Unc119 – Protein unc-119 homolog A in Mus musculus

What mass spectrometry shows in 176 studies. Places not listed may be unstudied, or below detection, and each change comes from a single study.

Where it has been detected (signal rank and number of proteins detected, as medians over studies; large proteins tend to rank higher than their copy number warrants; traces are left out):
- cone photoreceptors	rank 170 of 1100 (1 study)
- rod photoreceptors	rank 200 of 1100 (1 study)
- retina	rank 400 of 3000 (16 studies, middle half 310 to 490)
- neural retina	rank 810 of 6200 (2 studies, 660 to 950)
- γδT17 cells	rank 1200 of 6100 (1 study)
- bone marrow neutrophils	rank 1300 of 4100 (2 studies, 490 to 2100)
- mIMCD3 cells	rank 1600 of 5400 (1 study)
- lung neutrophils	rank 1500 of 4000 (2 studies, 1300 to 1700)
- alveolar macrophages	rank 1500 of 4000 (1 study)
- testis	rank 2000 of 6600 (6 studies, 1400 to 2900)
- blood myeloid cells	rank 2000 of 6000 (1 study)
- kidney glomerulus	rank 2500 of 8800 (1 study)
- liver-recruited macrophages	rank 1900 of 4600 (1 study)
- natural killer cells	rank 1900 of 4600 (2 studies, 1200 to 2600)
- J774A.1 cells	rank 2200 of 5900 (1 study)
- BMA3.1A7 cells	rank 2200 of 5500 (1 study)
- spinal cord macrophages	rank 2800 of 8400 (1 study)
- bone marrow inflammatory monocytes	rank 2500 of 6700 (1 study)
- blood basophils	rank 1900 of 3700 (1 study)
- IMG microglial cells	rank 2800 of 7700 (2 studies, 2200 to 3400)
- marginal zone B cells	rank 2300 of 4900 (1 study)
- splenic marginal zone B cells	rank 2300 of 4900 (1 study)
- Hoxb8-derived macrophages	rank 2400 of 5100 (2 studies, 1900 to 2900)
- fetal liver HSPCs	rank 2000 of 3800 (1 study)
- T-cell blasts	rank 2100 of 4100 (1 study)
- MutuDC cells	rank 2700 of 6400 (1 study)
- retinal progenitor cells	rank 2400 of 4700 (1 study)
- leukemia stem cells	rank 2800 of 6100 (2 studies, 2300 to 3400)
- neuroblastoma tumor	rank 3300 of 8200 (2 studies, 2100 to 4500)
- immortalized bone marrow-derived macrophages	rank 2400 of 4400 (5 studies, 1500 to 3400)
- BV-2 cells	rank 2900 of 6200 (3 studies, 2600 to 3400)
- anterior presomitic mesoderm	rank 3300 of 7500 (1 study)
- mast cells	rank 3100 of 6600 (1 study)
- subcutaneous adipose tissue	rank 3000 of 6200 (2 studies, 2100 to 3900)
- lens	rank 2200 of 3200 (1 study)
- Ba/F3 cells	rank 2900 of 5700 (1 study)
- somites	rank 3400 of 7500 (1 study)
- epididymal white adipose tissue	rank 3200 of 6700 (2 studies, 3000 to 3400)
- activated splenocytes	rank 2800 of 5000 (1 study)
- cortical neurons (Mus musculus with West Nile virus)	rank 2800 of 4800 (1 study)
- embryonic stem cells	rank 3100 of 6100 (7 studies, 2000 to 4900)
- subcutaneous white adipose tissue	rank 3300 of 6900 (2 studies, 2600 to 4100)
- RAW264.7 cells	rank 3000 of 5500 (2 studies)
- spermatogonia	rank 3400 of 7300 (1 study)
- T cells	rank 3500 of 7400 (1 study)
- posterior presomitic mesoderm	rank 3500 of 7400 (1 study)
- immortalized macrophages	rank 2900 of 4900 (1 study)
- iKras PDAC cells	rank 3000 of 5100 (1 study)
- visceral adipose tissue	rank 4000 of 8700 (1 study)
- neocortex	rank 3100 of 5100 (1 study)
- blood progenitor cells	rank 3900 of 8300 (1 study)
- cortical neurons	rank 3500 of 6500 (4 studies, 2500 to 4000)
- podocytes	rank 3800 of 7400 (1 study)
- MEF cells	rank 3200 of 5100 (1 study)
- bone marrow-derived macrophages	rank 3600 of 6300 (5 studies, 2700 to 3800)
- cerebral cortex	rank 3800 of 7000 (3 studies, 2400 to 5600)
- AML cells	rank 3400 of 5600 (1 study)
- gonadal white adipocytes	rank 4000 of 7600 (1 study)
- Hoxb8 progenitor cells	rank 3200 of 4800 (1 study)
- brain	rank 3800 of 6700 (7 studies, 2200 to 5100)
- nucleus accumbens	rank 3500 of 5400 (1 study)
- thalamus	rank 4500 of 8800 (1 study)
- thymus	rank 4300 of 8000 (1 study)
- B16 cells	rank 3600 of 5600 (1 study)
- cytotoxic T cells	rank 4100 of 6700 (4 studies, 3100 to 4400)
- hypothalamus	rank 4100 of 6700 (2 studies, 3300 to 4900)
- CD8+ T cells	rank 4400 of 7700 (4 studies, 2700 to 5300)
- Th2 cells	rank 4200 of 7100 (1 study)
- gonadal adipose tissue	rank 4000 of 6400 (1 study)
- thoracic aorta	rank 4500 of 7900 (1 study)
- B cells	rank 4200 of 6800 (2 studies, 3600 to 4700)
- hippocampal neurons	rank 4600 of 8000 (1 study)
- ovary	rank 4300 of 6900 (2 studies, 3800 to 4800)
- liver	rank 4300 of 6800 (3 studies, 3700 to 4700)
- lung	rank 4300 of 6600 (3 studies, 1900 to 4900)
- brown adipose tissue	rank 4700 of 7900 (1 study)
- hippocampus	rank 4300 of 6700 (4 studies, 2700 to 4400)
- microglia	rank 4500 of 7400 (1 study)
- embryonic cerebral cortex	rank 4100 of 6200 (2 studies, 3600 to 4700)
- spleen B cells	rank 4100 of 5900 (2 studies, 3700 to 4500)
- cortex	rank 4300 of 6700 (1 study)
- embryonic fibroblasts	rank 4500 of 6900 (5 studies, 2600 to 5700)
- primary neurons	rank 5300 of 9200 (1 study)
- peritoneal macrophages	rank 4600 of 6800 (1 study)
- splenic red pulp macrophages	rank 4400 of 6400 (1 study)
- spinal cord stem cell cultures	rank 4900 of 7700 (1 study)
- muscle stem cells	rank 4700 of 6900 (1 study)
- striatum	rank 4900 of 7700 (2 studies, 4300 to 5500)
- B16-F10 cells	rank 4900 of 7400 (1 study)
- CD4+ T cells	rank 4800 of 7100 (3 studies, 3400 to 5100)
- spleen	rank 5300 of 8300 (3 studies, 4100 to 5700)
- embryo head	rank 5100 of 7400 (1 study)

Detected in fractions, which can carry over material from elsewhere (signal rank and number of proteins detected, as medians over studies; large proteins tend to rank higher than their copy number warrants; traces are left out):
- retina photoreceptor segments, photoreceptor segments	rank 170 of 3000 (1 study)
- retina outer nuclear layer, outer nuclear layer	rank 220 of 3200 (1 study)
- retina, membranes	rank 960 of 4200 (1 study)

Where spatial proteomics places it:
- cytosol	E14TG2a cells

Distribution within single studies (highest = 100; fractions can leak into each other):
- BV-2 cells 100, cultured microglia 7
- fractions of neural stem cells: cytosol 100, whole 45, nucleus 11

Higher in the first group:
- mouse CD8 T cells activated and expanded in culture for 8 days; Dot1l knockout vs wild type: 1.7x (n=4)
- cultured dorsal root ganglion explants of adult wild-type mice; oxaliplatin (25 uM, 48 h) vs vehicle: 1.5x (n=4)
- mouse embryonic fibroblasts and early iPSC colonies during reprogramming with Yamanaka factors; CYLD-deficient vs wild-type, day 4 of reprogramming: 2.7x (n=3)
- mouse kidney medullary (KM) cells; ethanol vs untreated, in wild-type cells: quantified only in WT EtOH (n=3)
- cytoplasmic fraction of livers from 3-month-old C57BL/6 mice; hepatocyte-specific Atg7 knockout vs control: 6.8x
- quiescent primary lung fibroblasts from mice, grown to confluence in culture; 32 °C vs 37 °C, both in 350 mOsm/l medium: 1.5x (n=2)
- oocytes isolated from mouse ovaries; postnatal day 10 vs day 5: 2.2x (n=6)
- testes of adult mice; Mov10l1 conditional knockout vs littermate control: 1.6x (n=5)

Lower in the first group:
- CD19+ B cells sorted from lymph nodes of adult C57BL/6 mice; LPS and IL-4 (24 h) vs naive: 2.3x (n=3)
- B cells purified from lymph nodes of adult C57BL/6 mice; anti-CD40 (40 h) vs naive: 1.5x (n=3)
- B cells purified from lymph nodes of adult C57BL/6 mice; anti-CD40 + IL-4 (40 h) vs naive: 2.8x (n=3)
- B cells purified from lymph nodes of adult C57BL/6 mice; anti-IgM (40 h) vs naive: 3.1x (n=3)
- B cells purified from lymph nodes of adult C57BL/6 mice; anti-IgM + anti-CD40 (40 h) vs naive: 3.2x (n=3); this study has 2 more such comparisons
- Ly6C-high CD11b-low monocytes (homeostatic osteoclast precursors) sorted from bone marrow of mice; chronic inflammation vs control, in CD11b-low precursors: 1.7x (n=4)
- brain of C57BL/6J mice; 4 weeks vs 1 week of age: 2.3x (n=9)
- EpCAM+ colonic epithelial cells sorted from distal colon of C57BL/6 mice; wild-type C. rodentium-attached cells (6 dpi) vs uninfected: 2.2x (n=3)
- EpCAM+ colonic epithelial cells sorted from distal colon of C57BL/6 mice; CRM12 C. rodentium-attached cells (6 dpi) vs uninfected: 1.8x (n=3)
- EpCAM+ colonic epithelial cells sorted from distal colon of C57BL/6 mice; C. rodentium-attached vs non-attached cells, wild-type infection at 6 dpi: 1.6x (n=3)
- EpCAM+ colonic epithelial cells sorted from distal colon of C57BL/6 mice; C. rodentium-attached vs non-attached cells, CRM12 infection at 6 dpi: 1.6x (n=3)
- mouse embryonic stem cells (E14TG2a) differentiated towards epiblast-like cells; 24 h of epiblast-like cell induction vs untreated: 1.5x (n=4)
- mouse E14Tg2a embryonic stem cells; serum/LIF steady state vs 2iL ground state: 1.8x (n=3)
- intestinal epithelial cells isolated from the colon of mice; wild-type Citrobacter rodentium infection vs uninfected: 1.5x (n=2)
- J774.2 mouse macrophage cells; Mycobacterium tuberculosis infection (MOI 5, 24 h) vs uninfected: 1.7x (n=3)
- liver of C57BL/6J mice; 4 weeks vs 1 week of age: quantified only in 1 week (n=10)
- cytoplasmic fraction of livers from 3-month-old C57BL/6 mice; p62 T352A knock-in vs p62 wild type, both with hepatocyte Atg7 knockout: 13x
- mouse MBEC4 brain microvascular endothelial cells; low arginine vs normal arginine medium, both with DMSO: 1.5x (n=3)
- mouse embryonic fibroblast (MEF) cells; osmotic stress (sucrose 450 mosm/L, 24 h) vs control medium, both mock transfected: 2x (n=5)
- mouse embryonic fibroblast (MEF) cells; osmotic stress (sucrose 450 mosm/L, 24 h) vs control medium, both Bpgm knockdown: 2.2x (n=5)
- MutuDC dendritic cell line from mouse; CpG vs mock: 1.8x (n=3)
- oocytes isolated from mouse ovaries; postnatal day 15 vs day 10: 2.3x (n=6)
- neural retina of mice; AdipoR1 knockout vs wild type: 1.8x (n=6)
- retina of dark-reared C57BL/6J mice at about postnatal day 37; rd10 retinal degeneration vs wild type, both dark-reared: 1.6x (n=4)
- retinas of young adult C57BL/6J mice raised in the dark until P28 then in cyclic light; rd10 retinal degeneration vs wild type: 3.8x (n=6)

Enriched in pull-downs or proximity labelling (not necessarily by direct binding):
- streptavidin pull-downs from biotin-labelled mouse IMCD3 cells; cilia-targeted BioID2 vs BioID2 alone, both wild type: quantified only in cilia-BioID2 WT (n=6, technical repeats)
- streptavidin pull-downs from mouse IMCD3 cells expressing BioID2 fusion constructs; cilia-targeted BioID2 vs BioID2 alone, in Dlg1 knockout cells: 620x (n=6, technical repeats)
- anti-DDX41 or IgG immunoprecipitates from mouse retina; anti-DDX41 pull-down from wild-type vs IgG control pull-down: 3.1x (n=4)
- streptavidin pull-downs of APEX2-biotinylated proteins from the substantia nigra pars compacta of adult mice with Anxa1-Cre-targeted dopamine neurons; Anxa1-Cre APEX2 pull-down vs Cre-negative control, Lrrk2 G2019S vehicle: 8.3x (n=3)

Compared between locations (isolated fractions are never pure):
- mouse neural stem cells; nucleus vs whole cell input: 4.2x lower (n=4)
- mouse neural stem cells; nucleus vs cytosol: 9.5x lower (n=4)
- Mus musculus; pDC vs cDC1: 2.5x lower (n=4)

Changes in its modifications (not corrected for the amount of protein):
- S37 phosphorylation (Q9Z2R6): mouse 3T3-L1 adipocytes differentiated in culture; dexamethasone vs untreated, both insulin-stimulated: 3.2x lower (n=4)
- S37 phosphorylation (Q9Z2R6): mouse 3T3-L1 adipocytes differentiated in culture; TNF vs untreated, both insulin-stimulated: 1.5x lower (n=4)
- S37 phosphorylation (Q9Z2R6): mouse 3T3-L1 adipocytes differentiated in culture; dexamethasone vs untreated, both unstimulated: 3.2x lower (n=4)
- S37 phosphorylation (Q9Z2R6): mouse Ba/F3 pro-B cells expressing JAK2; JAK2 V617F vs wild-type JAK2, both untreated: 2x higher (n=4)
- S37 phosphorylation (Q9Z2R6): mouse Ba/F3 pro-B cells expressing JAK2; EPO vs untreated, wild-type JAK2: 1.5x lower (n=4)
- S37 and/or S39 phosphorylation (Q9Z2R6): mouse NMuMG mammary epithelial cells stably expressing the indicated construct; Fgfr2 lacking exon 18 overexpression vs GFP: 2.5x higher (n=4)
- S37 and/or S39 phosphorylation (Q9Z2R6): mouse NMuMG mammary epithelial cells stably expressing the indicated construct; Fgfr2 lacking exon 18 vs full-length Fgfr2: 1.7x higher (n=4)
- S37 and/or S41 phosphorylation (Q9Z2R6): quiescent primary lung fibroblasts from mice, grown to confluence in culture; 32 °C vs 37 °C, both in 350 mOsm/l medium: 1.7x higher (n=2)
- S39 phosphorylation (Q9Z2R6): mouse 3T3-L1 adipocytes differentiated in culture; dexamethasone vs untreated, both insulin-stimulated: 3x lower (n=4)
- S39 phosphorylation (Q9Z2R6): mouse 3T3-L1 adipocytes differentiated in culture; TNF vs untreated, both insulin-stimulated: 1.5x lower (n=4)
- S39 phosphorylation (Q9Z2R6): mouse 3T3-L1 adipocytes differentiated in culture; dexamethasone vs untreated, both unstimulated: 3.1x lower (n=4)
- S39 phosphorylation (Q9Z2R6): mouse Ba/F3 pro-B cells expressing JAK2; JAK2 V617F vs wild-type JAK2, both untreated: 1.8x higher (n=4)
- S39 phosphorylation (Q9Z2R6): quiescent primary lung fibroblasts from mice, grown to confluence in culture; 32 °C vs 37 °C, both in 350 mOsm/l medium: 1.8x higher (n=2)
- S41 phosphorylation (Q9Z2R6): mouse 3T3-L1 adipocytes differentiated in culture; chronic insulin vs untreated, both insulin-stimulated: 1.7x higher (n=4)
- S41 phosphorylation (Q9Z2R6): mouse 3T3-L1 adipocytes differentiated in culture; dexamethasone vs untreated, both insulin-stimulated: 2.7x lower (n=4)
- S41 phosphorylation (Q9Z2R6): mouse 3T3-L1 adipocytes differentiated in culture; dexamethasone vs untreated, both unstimulated: 2.6x lower (n=4)
- S41 phosphorylation (Q9Z2R6): ULK1/ULK2 double knockout mouse embryonic fibroblasts; HBSS starvation (1 h) vs fed DMEM, in ULK1-re-expressing cells: 1.6x higher (n=5)